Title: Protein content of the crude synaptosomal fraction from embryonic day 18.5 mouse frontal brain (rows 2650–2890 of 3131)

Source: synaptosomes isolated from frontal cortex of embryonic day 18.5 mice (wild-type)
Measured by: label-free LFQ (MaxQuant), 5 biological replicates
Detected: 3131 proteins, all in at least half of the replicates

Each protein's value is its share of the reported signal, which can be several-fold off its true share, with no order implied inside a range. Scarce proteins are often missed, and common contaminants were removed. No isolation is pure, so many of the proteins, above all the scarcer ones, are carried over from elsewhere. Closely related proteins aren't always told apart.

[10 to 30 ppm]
Gene,Protein,Known location
Aars2,"Alanine--tRNA ligase, mitochondrial",mitochondrion
Abhd16a,Phosphatidylserine lipase ABHD16A,membrane
Abhd6,Monoacylglycerol lipase ABHD6,late endosome membrane and lysosome
Acap3,"Arf-GAP with coiled-coil, ANK repeat and PH domain-containing protein",
Acsl1,Long-chain-fatty-acid--CoA ligase 1,mitochondrion and peroxisome
Actl6b,Actin-like protein 6B,nucleus
Actr3b,Actin-related protein 3B,cytoplasm and cytoskeleton
Adissp,Adipose-secreted signaling protein,secreted
Afg3l1,Mitochondrial inner membrane m-AAA protease component AFG3L1,mitochondrion
Ahi1,Jouberin,cytoplasm and cytoskeleton
Aida,"Axin interactor, dorsalization-associated protein",
Aldh1a1,Aldehyde dehydrogenase 1A1,cytoplasm and cytosol
Ank1,Ankyrin-1,cytoplasm and cytoskeleton
Ankmy2,Ankyrin repeat and MYND domain-containing protein 2,cell projection and cilium
Ap3m2,AP-3 complex subunit mu-2,Golgi and cytoplasmic vesicle membrane
Apc2,Adenomatous polyposis coli protein 2,cytoplasm and cytoskeleton
Aplp1,Amyloid beta precursor like protein 1,cell membrane and cytoplasm
Arfip2,Arfaptin-2,Golgi
Arhgap23,Rho GTPase-activating protein 23,
Arhgap39,Rho GTPase-activating protein 39,nucleus
Armcx3,Armadillo repeat-containing X-linked protein 3,mitochondrion and cytoplasm
Atg5,Autophagy protein 5,cytoplasm and preautophagosomal structure membrane
Atp2b4,Calcium-transporting ATPase,
AW551984,von Willebrand factor A domain-containing protein 5A,
B3galt6,"Beta-1,3-galactosyltransferase 6",Golgi
Bcar1,Breast cancer anti-estrogen resistance protein 1,cell junction and focal adhesion
Bltp1,Bridge-like lipid transfer protein family member 1,cell membrane and endoplasmic reticulum
Bsn,Protein bassoon,cytoplasm and presynaptic active zone
C1qc,Complement C1q subcomponent subunit C,secreted and cell surface
Cacna2d3,Voltage-dependent calcium channel subunit alpha-2/delta-3,membrane
Camkk2,Calcium/calmodulin-dependent protein kinase kinase 2,nucleus and cytoplasm
Cap2,Adenylyl cyclase-associated protein 2,cell membrane
Cbx5,Chromobox protein homolog 5,nucleus and chromosome
Ccdc50,Coiled-coil domain-containing protein 50,cytoplasm
Cdc23,Cell division cycle protein 23 homolog,
Cdc42bpa,Serine/threonine-protein kinase MRCK alpha,cytoplasm and cell projection
Cdh6,Cadherin-6,cell membrane
Cdipt,CDP-diacylglycerol--inositol 3-phosphatidyltransferase,endoplasmic reticulum and cell membrane
Cdk4,Cyclin-dependent kinase 4,cytoplasm and nucleus
Celsr2,Cadherin EGF LAG seven-pass G-type receptor 2,cell membrane
Cep131,Centrosomal protein of 131 kDa,cytoplasm and cytoskeleton
Cers1,Ceramide synthase 1,endoplasmic reticulum
Chd4,Chromodomain-helicase-DNA-binding protein 4,nucleus and cytoplasm
Chmp3,Charged multivesicular body protein 3,cytoplasm and cytosol
Cntn4,Contactin-4,cell membrane and secreted
Cntn6,Contactin-6,cell membrane
Cntnap2,Contactin-associated protein-like 2,membrane and cell projection
Col1a1,Collagen alpha-1(I) chain,secreted and extracellular space
Colgalt1,Procollagen galactosyltransferase 1,endoplasmic reticulum
Coq8b,"Atypical kinase COQ8B, mitochondrial",mitochondrion and cytoplasm
Coq9,"Ubiquinone biosynthesis protein COQ9, mitochondrial",mitochondrion
Cox6a1,"Cytochrome c oxidase subunit 6A1, mitochondrial",mitochondrion
Cplx2,Complexin-2,cytoplasm and cytosol
Crabp2,Cellular retinoic acid-binding protein 2,cytoplasm and endoplasmic reticulum
Crot,Peroxisomal carnitine O-octanoyltransferase,peroxisome
Crtac1,Cartilage acidic protein 1,secreted and extracellular space
Csnk1g3/Csnk1g2,Casein kinase I isoform gamma-3,cytoplasm
Ctu2,Cytoplasmic tRNA 2-thiolation protein 2,cytoplasm
Cul4a,Cullin-4A,
Cul4b,Cullin-4B,cytoplasm and nucleus
Dgki,Diacylglycerol kinase iota,cell projection and axon
Dhrs7b,Dehydrogenase/reductase SDR family member 7B,endoplasmic reticulum
Dis3,Exosome complex exonuclease RRP44,cytoplasm and nucleus
Dmtn,Dematin,cytoplasm and cytosol
Dnajc2,DnaJ homolog subfamily C member 2,nucleus and cytoplasm
Dtx3,Probable E3 ubiquitin-protein ligase DTX3,cytoplasm
Eefsec,Selenocysteine-specific elongation factor,cytoplasm and nucleus
Ehd3,EH domain-containing protein 3,recycling endosome membrane and cell membrane
Eif2b5,Translation initiation factor eIF2B subunit epsilon,cytoplasm and cytosol
Epb41l2,Band 4.1-like protein 2,cytoplasm and cytoskeleton
Epb41l5,Band 4.1-like protein 5,cytoplasm and cell junction
Exosc6,Exosome complex component MTR3,cytoplasm and nucleus
Fam110a,Protein FAM110A,cytoplasm and cytoskeleton
Fam20b,Glycosaminoglycan xylosylkinase,Golgi
Fbxo22,F-box only protein 22,cytoplasm and myofibril
Flad1,FAD synthase,cytoplasm
Fmn2,Formin-2,cytoplasm and cytoskeleton
Fndc3a,Fibronectin type-III domain-containing protein 3A,Golgi
Fnta,Protein farnesyltransferase/geranylgeranyltransferase type-1 subunit alpha,
Gabra1,Gamma-aminobutyric acid receptor subunit alpha-1,postsynaptic cell membrane and cell membrane
Gas1,Growth arrest-specific protein 1,cell membrane
Gbf1,Golgi-specific brefeldin A-resistance guanine nucleotide exchange factor 1,Golgi and endoplasmic reticulum
Gcsh,"Glycine cleavage system H protein, mitochondrial",mitochondrion
Glrx2,"Glutaredoxin-2, mitochondrial",mitochondrion and nucleus
Gmeb2,Glucocorticoid modulatory element-binding protein 2,nucleus and cytoplasm
Gng12,Guanine nucleotide-binding protein G(I)/G(S)/G(O) subunit gamma-12,cell membrane
Gnl1,Guanine nucleotide-binding protein-like 1,
Golim4,Golgi integral membrane protein 4,Golgi and endosome membrane
Gprin3,G protein-regulated inducer of neurite outgrowth 3,
Gripap1,GRIP1-associated protein 1,early endosome membrane and recycling endosome membrane
Grm2,Metabotropic glutamate receptor 2,cell membrane and synapse
Grsf1,G-rich sequence factor 1,mitochondrion
Gtf2f1,General transcription factor IIF subunit 1,nucleus
Hagh,"Hydroxyacylglutathione hydrolase, mitochondrial",mitochondrion and cytoplasm
Hdac2,Histone deacetylase 2,nucleus and cytoplasm
Hepacam,Hepatic and glial cell adhesion molecule,cytoplasm and cell membrane
Herc2,E3 ubiquitin-protein ligase HERC2,cytoplasm and cytoskeleton
Homer2,Homer protein homolog 2,cytoplasm and cell membrane
Hpcal4,Hippocalcin-like protein 4,
Kcnma1,Calcium-activated potassium channel subunit alpha-1,cell membrane
Khdrbs3,"KH domain-containing, RNA-binding, signal transduction-associated protein 3",nucleus
Kit,Mast/stem cell growth factor receptor Kit,cell membrane and cytoplasm
Klc4,Kinesin light chain 4,cytoplasm and cytoskeleton
Kpna2,Importin subunit alpha-1,cytoplasm and nucleus
Lamtor2,Ragulator complex protein LAMTOR2,late endosome membrane and lysosome
Lhpp,Phospholysine phosphohistidine inorganic pyrophosphate phosphatase,cytoplasm and nucleus
Lmbrd2,G-protein coupled receptor-associated protein LMBRD2,cell membrane
Lnpep,Leucyl-cystinyl aminopeptidase,cell membrane and endomembrane system
Lpgat1,Acyl-CoA:lysophosphatidylglycerol acyltransferase 1,endoplasmic reticulum
Lyar,Cell growth-regulating nucleolar protein,nucleus and nucleolus
Lyrm4,LYR motif-containing protein 4,mitochondrion and nucleus
Macrod2,ADP-ribose glycohydrolase MACROD2,nucleus
Maob,Amine oxidase [flavin-containing] B,mitochondrion
Mark4,MAP/microtubule affinity-regulating kinase 4,cytoplasm and cytoskeleton
Mboat7,Membrane-bound acylglycerophosphatidylinositol O-acyltransferase MBOAT7,endoplasmic reticulum
Mcam,Cell surface glycoprotein MUC18,membrane
Mcm2,DNA replication licensing factor MCM2,nucleus and chromosome
Mcm4,DNA replication licensing factor MCM4,nucleus and chromosome
Mfge8,Lactadherin,membrane and secreted
Mia2,Melanoma inhibitory activity protein 2,endoplasmic reticulum
Mlip,Muscular LMNA-interacting protein,nucleus and pml body
Mon2,Protein MON2 homolog,early endosome membrane
Mpp2,MAGUK p55 subfamily member 2,cell projection and dendrite
Mpp3,MAGUK p55 subfamily member 3,apical cell membrane and cell membrane
Mprip,Myosin phosphatase Rho-interacting protein,cytoplasm and cytoskeleton
Mri1,Methylthioribose-1-phosphate isomerase,cytoplasm and nucleus
Mrpl12,Large ribosomal subunit protein bL12m,mitochondrion
Mrpl2,Large ribosomal subunit protein uL2m,mitochondrion
Mrpl20,Large ribosomal subunit protein bL20m,mitochondrion
Mrpl32,Large ribosomal subunit protein bL32m,mitochondrion
Mrpl55,Large ribosomal subunit protein mL55,mitochondrion
Mrps15,Small ribosomal subunit protein uS15m,mitochondrion
Mrps24,Small ribosomal subunit protein uS3m,mitochondrion
Mrps31,Small ribosomal subunit protein mS31,mitochondrion
Mtcl1,Microtubule cross-linking factor 1,lateral cell membrane and apical cell membrane
Nbas,Neuroblastoma amplified sequence,
Ncald,Neurocalcin-delta,
Ncapg,"Non-SMC condensin I complex, subunit G",
Ncaph,Condensin complex subunit 2,nucleus and cytoplasm
Ngef,Ephexin-1,cytoplasm and membrane
Nisch,Nischarin,cell membrane and cytoplasm
Nop2,28S rRNA (cytosine-C(5))-methyltransferase,nucleus and nucleolus
Nos1ap,Carboxyl-terminal PDZ ligand of neuronal nitric oxide synthase protein,cell projection and filopodium
Nt5c2,Cytosolic purine 5'-nucleotidase,cytoplasm and cytosol
Numbl,Numb-like protein,cytoplasm
Nwd2,NACHT and WD repeat domain-containing protein 2,
Ogdh,2-oxoglutarate dehydrogenase complex component E1,mitochondrion and nucleus
Osbpl11/Osbpl10,Oxysterol-binding protein-related protein 11,late endosome membrane and Golgi
Otud4,OTU domain-containing protein 4,cytoplasm and nucleus
Parg,Poly(ADP-ribose) glycohydrolase,nucleus
Pbdc1,Protein PBDC1,
Pcdh8,Protocadherin-8,cell membrane and cell projection
Pcyt1b,Choline-phosphate cytidylyltransferase B,endoplasmic reticulum and cytoplasm
Pds5a,Sister chromatid cohesion protein PDS5 homolog A,nucleus
Pisd,"Phosphatidylserine decarboxylase proenzyme, mitochondrial",mitochondrion and cytoplasm
Pitpnc1,Cytoplasmic phosphatidylinositol transfer protein 1,cytoplasm and nucleus
Pitpnm1,Membrane-associated phosphatidylinositol transfer protein 1,cytoplasm and Golgi
Pkn1,Serine/threonine-protein kinase N1,cytoplasm and nucleus
Plcl2,Inactive phospholipase C-like protein 2,cytoplasm
Plcxd3,PI-PLC X domain-containing protein 3,cytoplasm
Plin3,Perilipin-3,lipid droplet and endosome membrane
Plxnc1,Plexin-C1,membrane
Polr2a,DNA-directed RNA polymerase II subunit RPB1,nucleus and cytoplasm
Ppif,"Peptidyl-prolyl cis-trans isomerase F, mitochondrial",mitochondrion
Ppp1r11,E3 ubiquitin-protein ligase PPP1R11,
Ppp1r12c,Protein phosphatase 1 regulatory subunit 12C,cytoplasm and cytoskeleton
Ppp4r2,Serine/threonine-protein phosphatase 4 regulatory subunit 2,cytoplasm and cytoskeleton
Prmt8,Protein arginine N-methyltransferase 8,cell membrane
Prpf4,U4/U6 small nuclear ribonucleoprotein Prp4,nucleus
Prpf40a,Pre-mRNA-processing factor 40 homolog A,nucleus
Psd3,PH and SEC7 domain-containing protein 3,cell membrane and cell projection
Ptk2b,Protein-tyrosine kinase 2-beta,cytoplasm and perinuclear region
Ptprk,Receptor-type tyrosine-protein phosphatase kappa,membrane
Rab31,Ras-related protein Rab-31,early endosome and Golgi
Rabggta,Geranylgeranyl transferase type-2 subunit alpha,
Ralgps2,Ras-specific guanine nucleotide-releasing factor RalGPS2,cytoplasm and cell membrane
Rap1gap,Rap1 GTPase-activating protein 1,Golgi
Rars2,"Probable arginine--tRNA ligase, mitochondrial",mitochondrion
Rims1,Regulating synaptic membrane exocytosis protein 1,cell membrane and synapse
Rnaseh2a,Ribonuclease H2 subunit A,nucleus
Rnaseh2b,Ribonuclease H2 subunit B,nucleus
Rnf14,E3 ubiquitin-protein ligase RNF14,cytoplasm and nucleus
Rsu1,Ras suppressor protein 1,
Rtn4r,Reticulon-4 receptor,cell membrane and membrane raft
Rundc3a,RUN domain-containing protein 3A,
Sacs,Sacsin,cytoplasm
Sart1,U4/U6.U5 tri-snRNP-associated protein 1,nucleus
Sbds,Ribosome maturation protein SBDS,cytoplasm and nucleus
Scn2a,Sodium channel protein type 2 subunit alpha,cell membrane
Sdcbp,Syntenin-1,cell junction and focal adhesion
Serpinb6,Serpin B6,cytoplasm
Sf3b6,Splicing factor 3B subunit 6,nucleus
Sfr1,Swi5-dependent recombination DNA repair protein 1 homolog,nucleus
Shank1,SH3 and multiple ankyrin repeat domains protein 1,cytoplasm and synapse
Shisa7,Protein shisa-7,postsynaptic density membrane
Sirt5,"NAD-dependent protein deacylase sirtuin-5, mitochondrial",mitochondrion and cytoplasm
Skic2,Superkiller complex protein 2,nucleus and cytoplasm
Skt,Sickle tail protein,cytoplasm and cytoskeleton
Slc25a18,Mitochondrial glutamate carrier 2,mitochondrion
Slc35a4,,
Slc44a1,Choline transporter-like protein 1,cell membrane and mitochondrion
Slc4a1,Band 3 anion transport protein,cell membrane and basolateral cell membrane
Slc4a10,Sodium-driven chloride bicarbonate exchanger,basolateral cell membrane and apical cell membrane
Slc7a14,Solute carrier family 7 member 14,lysosome
Smap,Small acidic protein,
Smarcal1,SWI/SNF-related matrix-associated actin-dependent regulator of chromatin subfamily A-like protein 1,nucleus
Smarcd3,SWI/SNF-related matrix-associated actin-dependent regulator of chromatin subfamily D member 3,nucleus
Smc4,Structural maintenance of chromosomes protein 4,nucleus and cytoplasm
Smchd1,Structural maintenance of chromosomes flexible hinge domain-containing protein 1,chromosome
Smpd2,Sphingomyelin phosphodiesterase 2,cell membrane
Snx4,Sorting nexin-4,early endosome and early endosome membrane
Spag9,C-Jun-amino-terminal kinase-interacting protein 4,cytoplasm and perinuclear region
Spats2l,SPATS2-like protein,cytoplasm and nucleus
Spock1,Testican-1,secreted and extracellular space
Spock2,Testican-2,secreted and extracellular space
Ssrp1,FACT complex subunit SSRP1,nucleus and chromosome
Tars2,"Threonine--tRNA ligase, mitochondrial",mitochondrion
Tes,Testin,cytoplasm and cell junction
Tiam2,Rho guanine nucleotide exchange factor TIAM2,cytoplasm and cell projection
Tln2,Talin-2,cytoplasm and cell junction
Tmx3,Protein disulfide-isomerase TMX3,endoplasmic reticulum
Tnks1bp1,182 kDa tankyrase-1-binding protein,nucleus and cytoplasm
Tom1,Target of Myb1 membrane trafficking protein,cytoplasm and endosome membrane
Tppp3,Tubulin polymerization-promoting protein family member 3,cytoplasm and cytoskeleton
Traf3,TNF receptor-associated factor 3,cytoplasm and endosome
Trappc4,Trafficking protein particle complex subunit 4,postsynaptic cell membrane and Golgi
Trappc6b,Trafficking protein particle complex subunit 6B,Golgi and endoplasmic reticulum
Tsc1,Hamartin,lysosome and cytoplasm
Ttc7b,Tetratricopeptide repeat protein 7B,cytoplasm and cytosol
Urod,Uroporphyrinogen decarboxylase,cytoplasm and cytosol
Vps25,Vacuolar protein-sorting-associated protein 25,cytoplasm and endosome membrane
Vps41,Vacuolar protein sorting-associated protein 41 homolog,endosome membrane and late endosome membrane
Vps50,Syndetin,recycling endosome and membrane
Washc5,WASH complex subunit 5,cytoplasm and cytosol
Wdr44,WD repeat-containing protein 44,cytoplasm and cytosol
Xpnpep3,Xaa-Pro aminopeptidase 3,mitochondrion and cytoplasm
Xrn1,5'-3' exoribonuclease 1,cytoplasm
Zc3h18,Zinc finger CCCH domain-containing protein 18,nucleus
Zfr,Zinc finger RNA-binding protein,nucleus and cytoplasm
Znf326,DBIRD complex subunit ZNF326,nucleus
Zpr1,Zinc finger protein ZPR1,nucleus and cytoplasm